# Chlorocebus sabaeus ABCF2 (ATP-binding cassette sub-family F member 2)

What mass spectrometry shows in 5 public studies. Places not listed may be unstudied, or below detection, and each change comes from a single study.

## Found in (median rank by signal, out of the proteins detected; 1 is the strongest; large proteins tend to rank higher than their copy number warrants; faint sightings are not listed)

- Vero E6 cells	no. 780 of 5100 (2 studies, 360 to 1200)
- COS-7 cells	no. 980 of 7900 (1 study)
- Vero E6 cells (Chlorocebus sabaeus with Severe acute respiratory syndrome coronavirus 2)	no. 990 of 4300 (4 studies, 290 to 1800)